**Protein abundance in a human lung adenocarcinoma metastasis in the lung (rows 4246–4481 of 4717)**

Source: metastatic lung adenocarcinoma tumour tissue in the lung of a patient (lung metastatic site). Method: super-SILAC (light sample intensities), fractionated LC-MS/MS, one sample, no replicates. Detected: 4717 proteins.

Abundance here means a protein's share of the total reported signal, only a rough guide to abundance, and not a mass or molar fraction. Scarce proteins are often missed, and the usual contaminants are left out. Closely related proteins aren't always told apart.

4246. OCLN, Occludin  1.5 ppm
4247. XP_005249230  1.5 ppm
4248. SAAL1, Protein SAAL1  1.5 ppm
4249. XP_005250554  1.5 ppm
4250. TMEM11, Transmembrane protein 11, mitochondrial  1.5 ppm
4251. XP_005255409  1.5 ppm
4252. SELENOO, Protein adenylyltransferase SelO, mitochondrial  1.5 ppm
4253. TMEM40, Transmembrane protein 40  1.5 ppm
4254. MRPL9, Large ribosomal subunit protein bL9m  1.5 ppm
4255. PLD1, Phospholipase D1  1.5 ppm
4256. SRPK2, SRSF protein kinase 2  1.5 ppm
4257. CNNM3, Metal transporter CNNM3  1.5 ppm
4258. XP_005259629  1.5 ppm
4259. COQ3, Ubiquinone biosynthesis O-methyltransferase, mitochondrial  1.5 ppm
4260. PMF1, Polyamine-modulated factor 1  1.5 ppm
4261. XP_005271769  1.5 ppm
4262. RASAL2, Ras GTPase-activating protein nGAP  1.5 ppm
4263. COQ8B, Atypical kinase COQ8B, mitochondrial  1.5 ppm
4264. XP_005253037  1.4 ppm
4265. DDX10, Probable ATP-dependent RNA helicase DDX10  1.4 ppm
4266. EPHB1, Ephrin type-B receptor 1  1.4 ppm
4267. USP13, Ubiquitin carboxyl-terminal hydrolase 13  1.4 ppm
4268. TRAPPC1, Trafficking protein particle complex subunit 1  1.4 ppm
4269. AGAP3, Arf-GAP with GTPase, ANK repeat and PH domain-containing protein 3  1.4 ppm
4270. MRPL11, Large ribosomal subunit protein uL11m  1.4 ppm
4271. HIRIP3, HIRA-interacting protein 3  1.4 ppm
4272. SPIN1, Spindlin-1  1.4 ppm
4273. KDM2A, Lysine-specific demethylase 2A  1.4 ppm
4274. AK6, Adenylate kinase isoenzyme 6  1.4 ppm
4275. ACE, Angiotensin-converting enzyme  1.4 ppm
4276. EIPR1, EARP and GARP complex-interacting protein 1  1.4 ppm
4277. RETREG3, Reticulophagy regulator 3  1.4 ppm
4278. AFTPH, Aftiphilin  1.4 ppm
4279. NMD3, 60S ribosomal export protein NMD3  1.4 ppm
4280. SYNPO, Synaptopodin  1.4 ppm
4281. NSMAF, Protein FAN  1.4 ppm
4282. NUB1, NEDD8 ultimate buster 1  1.4 ppm
4283. STX17, Syntaxin-17  1.4 ppm
4284. CHTF18, Chromosome transmission fidelity protein 18 homolog  1.4 ppm
4285. CTSS, Cathepsin S  1.4 ppm
4286. UTP18, U3 small nucleolar RNA-associated protein 18 homolog  1.4 ppm
4287. CRYL1, Lambda-crystallin homolog  1.4 ppm
4288. CYBB, NADPH oxidase 2  1.4 ppm
4289. SMAD3, Mothers against decapentaplegic homolog 3  1.4 ppm
4290. THOC5, THO complex subunit 5  1.4 ppm
4291. ZC3HC1, Zinc finger C3HC-type protein 1  1.4 ppm
4292. CDH2, Cadherin-2  1.4 ppm
4293. DHX8, ATP-dependent RNA helicase DHX8  1.4 ppm
4294. PAAF1, Proteasomal ATPase-associated factor 1  1.4 ppm
4295. RPF2, Ribosome production factor 2 homolog  1.4 ppm
4296. MNAT1, CDK-activating kinase assembly factor MAT1  1.3 ppm
4297. AKR7A3, Aldo-keto reductase family 7 member A3  1.3 ppm
4298. PPP2R5A, Serine/threonine-protein phosphatase 2A 56 kDa regulatory subunit alpha isoform  1.3 ppm
4299. C2CD5, C2 domain-containing protein 5  1.3 ppm
4300. BRD3, Bromodomain-containing protein 3  1.3 ppm
4301. SMG9, Nonsense-mediated mRNA decay factor SMG9  1.3 ppm
4302. ZMYM3, Zinc finger MYM-type protein 3  1.3 ppm
4303. OLFML1, Olfactomedin-like protein 1  1.3 ppm
4304. DNAJB4, DnaJ homolog subfamily B member 4  1.3 ppm
4305. DTD1, D-aminoacyl-tRNA deacylase 1  1.3 ppm
4306. SERPINB8, Serpin B8  1.3 ppm
4307. TRAPPC11, Trafficking protein particle complex subunit 11  1.3 ppm
4308. XP_006723989  1.3 ppm
4309. FNBP4, Formin-binding protein 4  1.3 ppm
4310. ZNF687, Zinc finger protein 687  1.3 ppm
4311. MRPL10, Large ribosomal subunit protein uL10m  1.3 ppm
4312. OSBPL10, Oxysterol-binding protein-related protein 10  1.3 ppm
4313. DPP4, Dipeptidyl peptidase 4  1.3 ppm
4314. DUS2, tRNA-dihydrouridine(20) synthase [NAD(P)+]-like  1.3 ppm
4315. SLC25A15, Mitochondrial ornithine transporter 1  1.3 ppm
4316. TLE5, TLE family member 5  1.3 ppm
4317. ACADSB, Short/branched chain specific acyl-CoA dehydrogenase, mitochondrial  1.3 ppm
4318. SLC12A9, Solute carrier family 12 member 9  1.3 ppm
4319. AATF, Protein AATF  1.3 ppm
4320. MET, Hepatocyte growth factor receptor  1.3 ppm
4321. SLC39A10, Zinc transporter ZIP10  1.3 ppm
4322. YTHDC2, 3'-5' RNA helicase YTHDC2  1.3 ppm
4323. F8A1, 40-kDa huntingtin-associated protein  1.3 ppm
4324. PEX14, Peroxisomal membrane protein PEX14  1.3 ppm
4325. TRAF2, TNF receptor-associated factor 2  1.3 ppm
4326. HLA-DQB1, HLA class II histocompatibility antigen, DQ beta 1 chain  1.3 ppm
4327. PHF14, PHD finger protein 14  1.2 ppm
4328. VPS35L, VPS35 endosomal protein-sorting factor-like  1.2 ppm
4329. PI4K2A, Phosphatidylinositol 4-kinase type 2-alpha  1.2 ppm
4330. AASS, Alpha-aminoadipic semialdehyde synthase, mitochondrial  1.2 ppm
4331. MRPS10, Small ribosomal subunit protein uS10m  1.2 ppm
4332. ANXA6, Annexin A6  1.2 ppm
4333. ITSN2, Intersectin-2  1.2 ppm
4334. ZWILCH, Protein zwilch homolog  1.2 ppm
4335. ATP9A, Probable phospholipid-transporting ATPase IIA  1.2 ppm
4336. GPT2, Alanine aminotransferase 2  1.2 ppm
4337. PTPN2, Tyrosine-protein phosphatase non-receptor type 2  1.2 ppm
4338. ANAPC5, Anaphase-promoting complex subunit 5  1.2 ppm
4339. THOC6, THO complex subunit 6  1.2 ppm
4340. SURF2, Surfeit locus protein 2  1.2 ppm
4341. CHD3, Chromodomain-helicase-DNA-binding protein 3  1.2 ppm
4342. GPATCH8/ZNF804A/ZNF804B, G patch domain-containing protein 8  1.2 ppm
4343. TUBG1/TUBG2, Tubulin gamma-1 chain  1.2 ppm
4344. COMMD2, COMM domain-containing protein 2  1.2 ppm
4345. MRPL18, Large ribosomal subunit protein uL18m  1.2 ppm
4346. TTC13, Tetratricopeptide repeat protein 13  1.2 ppm
4347. PSMF1, Proteasome inhibitor PI31 subunit  1.2 ppm
4348. FAM120B, Constitutive coactivator of peroxisome proliferator-activated receptor gamma  1.2 ppm
4349. FAM98C, Protein FAM98C  1.2 ppm
4350. MAGED1, Melanoma-associated antigen D1  1.2 ppm
4351. FBXO2, F-box only protein 2  1.2 ppm
4352. MAGI3, Membrane-associated guanylate kinase, WW and PDZ domain-containing protein 3  1.2 ppm
4353. TRUB1, Pseudouridylate synthase TRUB1  1.2 ppm
4354. RBM15B, Putative RNA-binding protein 15B  1.2 ppm
4355. NGDN, Neuroguidin  1.1 ppm
4356. NEU1, Sialidase-1  1.1 ppm
4357. HERC2, E3 ubiquitin-protein ligase HERC2  1.1 ppm
4358. XP_005277471  1.1 ppm
4359. SIKE1, Suppressor of IKBKE 1  1.1 ppm
4360. CARS2, Probable cysteine--tRNA ligase, mitochondrial  1.1 ppm
4361. NCOR1, Nuclear receptor corepressor 1  1.1 ppm
4362. NME7, Nucleoside diphosphate kinase homolog 7  1.1 ppm
4363. PGM5, Phosphoglucomutase-like protein 5  1.1 ppm
4364. LSM1, U6 snRNA-associated Sm-like protein LSm1  1.1 ppm
4365. COA7, Cytochrome c oxidase assembly factor 7  1.1 ppm
4366. CDC42BPA, Serine/threonine-protein kinase MRCK alpha  1.1 ppm
4367. MCEE, Methylmalonyl-CoA epimerase, mitochondrial  1.1 ppm
4368. MALT1, Mucosa-associated lymphoid tissue lymphoma translocation protein 1  1.1 ppm
4369. TCF25, Ribosome quality control complex subunit TCF25  1.1 ppm
4370. SMG8, Nonsense-mediated mRNA decay factor SMG8  1.1 ppm
4371. CAP2, Adenylyl cyclase-associated protein 2  1.1 ppm
4372. ECHDC1, Ethylmalonyl-CoA decarboxylase  1.1 ppm
4373. RIOX1, Ribosomal oxygenase 1  1.1 ppm
4374. IGHMBP2, DNA-binding protein SMUBP-2  1.1 ppm
4375. ERCC6, Chimeric ERCC6-PGBD3 protein  1.1 ppm
4376. GFM2, Ribosome-releasing factor 2, mitochondrial  1.1 ppm
4377. MICALL1, MICAL-like protein 1  1.1 ppm
4378. SMARCAD1, SWI/SNF-related matrix-associated actin-dependent regulator of chromatin subfamily A containing DEAD/H box 1  1.1 ppm
4379. PDCL3, Phosducin-like protein 3  1.1 ppm
4380. TFAP2A/TFAP2B, Transcription factor AP-2-alpha  1.1 ppm
4381. IKBKB, Inhibitor of nuclear factor kappa-B kinase subunit beta  1.1 ppm
4382. GLE1, mRNA export factor GLE1  1.1 ppm
4383. BRAP, BRCA1-associated protein  1.1 ppm
4384. COBLL1, Cordon-bleu protein-like 1  1.1 ppm
4385. DHFR, Dihydrofolate reductase  1.1 ppm
4386. NRP2, Neuropilin-2  1 ppm
4387. XP_005266578  1 ppm
4388. UHRF2, E3 ubiquitin-protein ligase UHRF2  1 ppm
4389. MED23, Mediator of RNA polymerase II transcription subunit 23  1 ppm
4390. KIF22, Kinesin-like protein KIF22  1 ppm
4391. RAP1GAP, Rap1 GTPase-activating protein 1  1 ppm
4392. PGLYRP2, N-acetylmuramoyl-L-alanine amidase  1 ppm
4393. PDCD2L, Programmed cell death protein 2-like  1 ppm
4394. ELOVL5, Very long chain fatty acid elongase 5  1 ppm
4395. NUDT16L1, Tudor-interacting repair regulator protein  1 ppm
4396. POLR1B, DNA-directed RNA polymerase I subunit RPA2  1 ppm
4397. TAF4, Transcription initiation factor TFIID subunit 4  1 ppm
4398. MSRA, Mitochondrial peptide methionine sulfoxide reductase  1 ppm
4399. PQBP1, Polyglutamine-binding protein 1  1 ppm
4400. TRIM4, E3 ubiquitin-protein ligase TRIM4  1 ppm
4401. ECM1, Extracellular matrix protein 1  1 ppm
4402. PACSIN3, Protein kinase C and casein kinase substrate in neurons protein 3  1 ppm
4403. SERGEF, Secretion-regulating guanine nucleotide exchange factor  1 ppm
4404. SORBS3, Vinexin  1 ppm
4405. MPDZ, Multiple PDZ domain protein  0.99 ppm
4406. MOCS3, Adenylyltransferase and sulfurtransferase MOCS3  0.99 ppm
4407. GTF2F2, General transcription factor IIF subunit 2  0.99 ppm
4408. TMEM209, Transmembrane protein 209  0.99 ppm
4409. OS9, Protein OS-9  0.99 ppm
4410. OGFOD3, 2-oxoglutarate and iron-dependent oxygenase domain-containing protein 3  0.99 ppm
4411. XPNPEP3, Xaa-Pro aminopeptidase 3  0.98 ppm
4412. UBE2S, Ubiquitin-conjugating enzyme E2 S  0.98 ppm
4413. MZT2B/MZT2A, Mitotic-spindle organizing protein 2B  0.97 ppm
4414. FABP3, Fatty acid-binding protein, heart  0.97 ppm
4415. DCP1A, mRNA-decapping enzyme 1A  0.96 ppm
4416. VPS45, Vacuolar protein sorting-associated protein 45  0.96 ppm
4417. GNL3L, Guanine nucleotide-binding protein-like 3-like protein  0.96 ppm
4418. DNAJC25/GNG10, DnaJ homolog subfamily C member 25  0.96 ppm
4419. CRELD1, Protein disulfide isomerase CRELD1  0.95 ppm
4420. ANKRD52, Serine/threonine-protein phosphatase 6 regulatory ankyrin repeat subunit C  0.95 ppm
4421. NDC80, Kinetochore protein NDC80 homolog  0.95 ppm
4422. GLDC, Glycine dehydrogenase (decarboxylating), mitochondrial  0.95 ppm
4423. PHAX, Phosphorylated adapter RNA export protein  0.95 ppm
4424. MRPS21, Small ribosomal subunit protein bS21m  0.94 ppm
4425. TRMT61A, tRNA (adenine(58)-N(1))-methyltransferase catalytic subunit TRMT61A  0.94 ppm
4426. HABP2, Factor VII-activating protease  0.94 ppm
4427. FUCA2, Plasma alpha-L-fucosidase  0.93 ppm
4428. ATG9A, Autophagy-related protein 9A  0.93 ppm
4429. STRIP1, Striatin-interacting protein 1  0.93 ppm
4430. RBM7, RNA-binding protein 7  0.92 ppm
4431. OSBPL3, Oxysterol-binding protein-related protein 3  0.92 ppm
4432. SENP3, Sentrin-specific protease 3  0.91 ppm
4433. PRPSAP2, Phosphoribosyl pyrophosphate synthase-associated protein 2  0.91 ppm
4434. DNAJC21, DnaJ homolog subfamily C member 21  0.91 ppm
4435. STAG1, Cohesin subunit SA-1  0.9 ppm
4436. PPP2R1B, Serine/threonine-protein phosphatase 2A 65 kDa regulatory subunit A beta isoform  0.9 ppm
4437. MRPL14, Large ribosomal subunit protein uL14m  0.9 ppm
4438. COMMD8, COMM domain-containing protein 8  0.9 ppm
4439. TFIP11, Tuftelin-interacting protein 11  0.9 ppm
4440. LDAH, Lipid droplet-associated hydrolase  0.9 ppm
4441. DCAF13, DDB1- and CUL4-associated factor 13  0.9 ppm
4442. DCUN1D5, DCN1-like protein 5  0.89 ppm
4443. ZFAND5, AN1-type zinc finger protein 5  0.89 ppm
4444. TRIM65, E3 ubiquitin-protein ligase TRIM65  0.89 ppm
4445. RIPK2, Receptor-interacting serine/threonine-protein kinase 2  0.88 ppm
4446. RPS19BP1, Active regulator of SIRT1  0.87 ppm
4447. SMG1, Serine/threonine-protein kinase SMG1  0.87 ppm
4448. RPUSD2, Pseudouridylate synthase RPUSD2  0.87 ppm
4449. CEMIP2, Cell surface hyaluronidase CEMIP2  0.86 ppm
4450. TJAP1, Tight junction-associated protein 1  0.86 ppm
4451. ISCU, Iron-sulfur cluster assembly enzyme ISCU  0.86 ppm
4452. RNF14, E3 ubiquitin-protein ligase RNF14  0.86 ppm
4453. INTS1, Integrator complex subunit 1  0.86 ppm
4454. TRAPPC4, Trafficking protein particle complex subunit 4  0.86 ppm
4455. DDX51, ATP-dependent RNA helicase DDX51  0.86 ppm
4456. CPM, Carboxypeptidase M  0.85 ppm
4457. GUF1, Translation factor GUF1, mitochondrial  0.85 ppm
4458. MTG1, Mitochondrial ribosome-associated GTPase 1  0.85 ppm
4459. NCS1, Neuronal calcium sensor 1  0.85 ppm
4460. GSTCD, Glutathione S-transferase C-terminal domain-containing protein  0.84 ppm
4461. UBAC2, Ubiquitin-associated domain-containing protein 2  0.84 ppm
4462. RAMAC, RNA guanine-N7 methyltransferase activating subunit  0.84 ppm
4463. CDC23, Cell division cycle protein 23 homolog  0.84 ppm
4464. ZNF622, Cytoplasmic 60S subunit biogenesis factor ZNF622  0.84 ppm
4465. PRIM2, DNA primase large subunit  0.84 ppm
4466. PRNP, Major prion protein  0.84 ppm
4467. NUDT2, Bis(5'-nucleosyl)-tetraphosphatase [asymmetrical]  0.84 ppm
4468. SUGP2, SURP and G-patch domain-containing protein 2  0.83 ppm
4469. ZNF800, Zinc finger protein 800  0.83 ppm
4470. UTP20, Small subunit processome component 20 homolog  0.83 ppm
4471. BRD2, Bromodomain-containing protein 2  0.83 ppm
4472. RASSF9, Ras association domain-containing protein 9  0.83 ppm
4473. ARHGEF18, Rho guanine nucleotide exchange factor 18  0.82 ppm
4474. FIBP, Acidic fibroblast growth factor intracellular-binding protein  0.82 ppm
4475. ERCC2, General transcription and DNA repair factor IIH helicase subunit XPD  0.81 ppm
4476. TAF8, Transcription initiation factor TFIID subunit 8  0.81 ppm
4477. TFCP2, Alpha-globin transcription factor CP2  0.81 ppm
4478. SLC30A9, Proton-coupled zinc antiporter SLC30A9, mitochondrial  0.81 ppm
4479. MICAL2, [F-actin]-monooxygenase MICAL2  0.81 ppm
4480. PRPF39, Pre-mRNA-processing factor 39  0.81 ppm
4481. TFB2M, Dimethyladenosine transferase 2, mitochondrial  0.81 ppm